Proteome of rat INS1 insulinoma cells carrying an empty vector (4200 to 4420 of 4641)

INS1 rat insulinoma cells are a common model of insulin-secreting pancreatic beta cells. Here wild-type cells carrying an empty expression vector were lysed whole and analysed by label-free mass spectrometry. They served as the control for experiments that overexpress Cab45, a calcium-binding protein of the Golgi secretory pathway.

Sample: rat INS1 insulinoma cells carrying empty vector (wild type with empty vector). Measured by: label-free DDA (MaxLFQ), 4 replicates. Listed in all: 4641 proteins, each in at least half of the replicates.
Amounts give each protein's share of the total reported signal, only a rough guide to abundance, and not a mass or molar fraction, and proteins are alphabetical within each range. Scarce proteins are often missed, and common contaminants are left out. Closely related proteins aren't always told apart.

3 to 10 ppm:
- Abca1 – ATP binding cassette subfamily A member 1
- Agpat1 – 1-acyl-sn-glycerol-3-phosphate acyltransferase
- Appbp2 – Amyloid protein-binding protein 2
- Armc9 – LisH domain-containing protein ARMC9
- Atg4b – Cysteine protease ATG4B
- B1WC88 – UPF0729 protein C18orf32 homolog
- Bbx – HMG box transcription factor BBX
- C17h5orf24 – Similar to human chromosome 5 open reading frame 24
- C9h6orf132 – Similar to human chromosome 6 open reading frame 132
- Cbll1 – E3 ubiquitin-protein ligase Hakai
- Ccm2 – CCM2 scaffold protein
- Chd1 – Chromodomain helicase DNA binding protein 1
- Ciz1 – CDKN1A interacting zinc finger protein 1
- Cmtm4 – CKLF-like MARVEL transmembrane domain containing 4
- Cog5 – Conserved oligomeric Golgi complex subunit 5
- Commd2 – COMM domain containing 2
- Dda1 – DET1- and DDB1-associated protein 1
- Dmtn – Dematin actin binding protein
- Dnajc24 – DnaJ homolog subfamily C member 24
- Dvl2 – Dishevelled segment polarity protein 2
- Ebp – 3-beta-hydroxysteroid-Delta(8),Delta(7)-isomerase
- Eed – Polycomb protein EED
- Eeig1 – Estrogen-induced osteoclastogenesis regulator 1
- Epg5 – Ectopic P-granules 5 autophagy tethering factor
- Faim – Fas apoptotic inhibitory molecule 1
- Fam114a1 – Family with sequence similarity 114, member A1
- Fam20c – FAM20C
- Fhip2a – FHF complex subunit HOOK interacting protein 2A
- Galnt1 – Polypeptide N-acetylgalactosaminyltransferase 1
- Gca – Grancalcin
- Gins2 – DNA replication complex GINS protein PSF2
- Gins3 – DNA replication complex GINS protein PSF3
- Glrx – Glutaredoxin-1
- Golga7 – Golgin subfamily A member 7
- Haus1 – HAUS augmin-like complex subunit 1
- Hexd – Hexosaminidase D
- Kdelr1 – ER lumen protein-retaining receptor 1
- Kri1 – Protein KRI1 homolog
- Kyat1 – Kynurenine--oxoglutarate transaminase 1
- Lman2l – Lectin, mannose-binding 2-like
- Mad2l1bp
- Map2k7 – Dual specificity mitogen-activated protein kinase kinase 7
- Mblac1 – Metallo-beta-lactamase domain-containing protein 1
- Med19 – Mediator of RNA polymerase II transcription subunit 19
- Med25 – Mediator of RNA polymerase II transcription subunit 25
- Mettl9 – Methyltransferase 9, His-X-His N1(pi)-histidine
- Msto1 – Protein misato homolog 1
- Mtfr1 – Mitochondrial fission regulator 1
- Mvb12a – Multivesicular body subunit 12A
- Myo10 – Unconventional myosin-X
- Necap2 – Adaptin ear-binding coat-associated protein 2
- Nek9 – non-specific serine/threonine protein kinase
- Nsun5 – 28S rRNA (cytosine-C(5))-methyltransferase
- Osbpl9 – Oxysterol-binding protein
- Oxsm – 3-oxoacyl-[acyl-carrier-protein] synthase, mitochondrial
- P0CD96 – Overexpressed in colon carcinoma 1 protein homolog
- Paip2 – Polyadenylate-binding protein-interacting protein 2
- Pcf11 – Pre-mRNA cleavage complex 2 protein Pcf11
- Pde6d – Retinal rod rhodopsin-sensitive cGMP 3',5'-cyclic phosphodiesterase subunit delta
- Pdp1 – [Pyruvate dehydrogenase [acetyl-transferring]]-phosphatase 1, mitochondrial
- Pdrg1 – p53 and DNA damage-regulated protein 1
- Pex16 – Peroxisomal membrane protein PEX16
- Pex6 – Peroxisomal ATPase PEX6
- Plcl1 – Inactive phospholipase C-like protein 1
- Polr2f – DNA-directed RNA polymerases I, II, and III subunit RPABC2
- Polr3a – DNA-directed RNA polymerase
- Ppp1r12c – Protein phosphatase 1 regulatory subunit
- Proser1 – Proline and serine rich 1
- Rab13 – Ras-related protein Rab-13
- Rabggta – Geranylgeranyl transferase type-2 subunit alpha
- Rap2c – Ras-related protein Rap-2
- Rbfa – Ribosome binding factor A
- Rbm7
- RGD1304567 – UPF0688 protein C1orf174 homolog
- Rnf130 – E3 ubiquitin-protein ligase RNF130
- Sap130 – Sin3A associated protein 130
- Scaf1 – Splicing factor, arginine/serine-rich 19
- Sdhaf2 – Succinate dehydrogenase assembly factor 2, mitochondrial
- Sdhc – Succinate dehydrogenase cytochrome b560 subunit, mitochondrial
- Slc2a6 – Solute carrier family 2 member 6
- Slc35d3 – Solute carrier family 35, member D3
- Slc44a3 – Choline transporter-like protein 3
- Smad1 – Mothers against decapentaplegic homolog 1
- Snf8 – Vacuolar-sorting protein SNF8
- Spryd7 – SPRY domain-containing protein 7
- Sptbn2 – Spectrin beta chain, non-erythrocytic 2
- Stk3 – Serine/threonine-protein kinase 3
- Stx16 – Syntaxin 16
- Taf10
- Tamm41 – Phosphatidate cytidylyltransferase, mitochondrial
- Thg1l – Probable tRNA(His) guanylyltransferase
- Tk1 – Thymidine kinase
- Tmem102 – Transmembrane protein 102
- Tmem209 – Transmembrane protein 209
- Tprkb – EKC/KEOPS complex subunit Tprkb
- Trappc2b – Trafficking protein particle complex subunit 2B
- Uri1 – Protein NNX3
- Use1 – Vesicle transport protein USE1
- Vps39 – VPS39 subunit of HOPS complex
- Wsb1
- Ythdc1 – YTH domain-containing protein 1
- Zfand5 – AN1-type zinc finger protein 5
- Zfp598 – RING-type E3 ubiquitin transferase
- Znrf2 – E3 ubiquitin-protein ligase ZNRF2

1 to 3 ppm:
- A0A0G2QC50
- Abt1 – Activator of basal transcription 1
- Adam15 – Disintegrin and metalloproteinase domain-containing protein 15
- Ak6 – Adenylate kinase isoenzyme 6
- Akt3 – RAC-gamma serine/threonine-protein kinase
- Arhgap31 – Rho GTPase activating protein 31
- Atf7 – Cyclic AMP-dependent transcription factor ATF-7
- Atg16l1 – Autophagy-related protein 16-1
- Aven
- B3gat3 – Galactosylgalactosylxylosylprotein 3-beta-glucuronosyltransferase
- Bcs1l
- Bicd1 – BICD cargo adaptor 1
- Bms1
- Bptf – Bromodomain PHD finger transcription factor
- C1h11orf98 – Similar to human chromosome 11 open reading frame 98
- Carmil1 – Capping protein regulator and myosin 1 linker 1
- Ccdc115 – Vacuolar ATPase assembly protein VMA22
- Cdc42bpa – Serine/threonine-protein kinase MRCK alpha
- Cdk7 – Cyclin-dependent kinase 7
- Cep55 – Centrosomal protein of 55 kDa
- Cfap298 – Cilia- and flagella-associated protein 298
- Clic2 – Chloride intracellular channel protein 2
- Cog8
- Commd6 – COMM domain-containing protein 6
- Coq7 – NADPH-dependent 3-demethoxyubiquinone 3-hydroxylase, mitochondrial
- Ctif – Cap binding complex dependent translation initiation factor
- Cul4a – Cullin-4A
- Ddx51 – ATP-dependent RNA helicase
- Dnajc19
- Eif2ak3 – Eukaryotic translation initiation factor 2-alpha kinase 3
- Elmo3 – Engulfment and cell motility protein 3
- Eml6 – EMAP like 6
- Evi5l – Ecotropic viral integration site 5-like
- Eya3 – Eyes absent homolog
- Fam210a – Protein FAM210A
- Frmd8 – FERM domain-containing protein 8
- Fstl4 – Follistatin-like 4
- Fyb1 – FYN-binding protein 1
- Galns – N-acetylgalactosamine-6-sulfatase
- Gmpr2 – GMP reductase
- Golt1a – Golgi transport 1A
- Gtf2h1 – General transcription factor IIH subunit 1
- Gtf3c2 – General transcription factor 3C polypeptide 2
- Haus5 – HAUS augmin-like complex, subunit 5
- Helz – Probable helicase with zinc finger domain
- Hikeshi – Protein Hikeshi
- Iba57 – Iron-sulfur cluster assembly factor IBA57, mitochondrial
- Ints10 – Integrator complex subunit 10
- Ints15 – Integrator complex subunit 15
- Kcnk6 – Potassium channel subfamily K member 6
- Kctd5 – BTB/POZ domain-containing protein KCTD5
- Kit – Tyrosine-protein kinase receptor
- Klc3 – Kinesin light chain 3
- LOC687381 – Protoheme IX farnesyltransferase, mitochondrial
- Lsg1 – Large subunit GTPase 1 homolog
- Malsu1 – Mitochondrial assembly of ribosomal large subunit 1
- Mgmt – Methylated-DNA--protein-cysteine methyltransferase
- Misp3 – MISP family member 3
- Mrpl20
- Mthfr – Methylenetetrahydrofolate reductase
- Mtif3 – Translation initiation factor IF-3, mitochondrial
- Myo15b – Myosin XVB
- Naf1 – H/ACA ribonucleoprotein complex non-core subunit NAF1
- Nbeal2 – Neurobeachin-like 2
- Nek7 – Serine/threonine-protein kinase Nek7
- Nemf – Ribosome quality control complex subunit NEMF
- Nfatc2ip – NFATC2-interacting protein
- Nsl1
- Nsmce1 – Non-structural maintenance of chromosomes element 1 homolog
- Numb – Protein numb homolog
- Nup188 – Nucleoporin NUP188
- Ocln – Occludin
- Odad4 – Outer dynein arm-docking complex subunit 4
- Ormdl2 – ORMDL sphingolipid biosynthesis regulator 2
- Osbpl2 – Oxysterol-binding protein
- Oscp1 – Protein OSCP1
- Pias2 – E3 SUMO-protein ligase PIAS2
- Pithd1
- Pkp2 – Plakophilin-2
- Ppox – Amine oxidase
- Ppp1r3d – Protein phosphatase 1 regulatory subunit
- Praf2 – PRA1 family protein
- Prkcd – Protein kinase C delta type
- Prorsd1
- Prpf39 – Pre-mRNA-processing factor 39
- Ptprs – Receptor-type tyrosine-protein phosphatase S
- Q505I4 – UPF0235 protein C15orf40 homolog
- Rcc1l – RCC1-like G exchanging factor-like protein
- Resp18 – Regulated endocrine-specific protein 18
- RGD1311783
- Rmdn1 – Regulator of microtubule dynamics protein 1
- Rpl37 – Large ribosomal subunit protein eL37
- Rxra/Rxrg – Retinoic acid receptor RXR-alpha
- S100a1 – Protein S100-A1
- Sarm1 – NAD(+) hydrolase SARM1
- Sec61a2 – SEC61 translocon subunit alpha 2
- Secisbp2 – Selenocysteine insertion sequence-binding protein 2
- Slc15a4 – Solute carrier family 15 member 4
- Slc16a1 – Monocarboxylate transporter 1
- Slc25a17 – Peroxisomal membrane protein PMP34
- Slc39a11 – Zinc transporter ZIP11
- Suv39h1
- Syvn1 – RING-type E3 ubiquitin transferase
- Taok1 – Serine/threonine-protein kinase TAO1
- Tbl1xr1 – F-box-like/WD repeat-containing protein TBL1XR1
- Tefm – Transcription elongation factor, mitochondrial
- Tigar – RCG30218, isoform CRA_b
- Timeless – Protein timeless homolog
- Timm10b – Mitochondrial import inner membrane translocase subunit Tim10 B
- Trappc10 – Trafficking protein particle complex subunit 10
- Ttc4 – Tetratricopeptide repeat domain 4
- Ube4a – Ubiquitin conjugation factor E4 A
- Usp8 – Ubiquitin carboxyl-terminal hydrolase
- Xaf1 – XIAP associated factor 1
- Zfp516 – Zinc finger protein 516
- Zfp687 – Zinc finger protein 687
- Znf384 – Zinc finger protein 384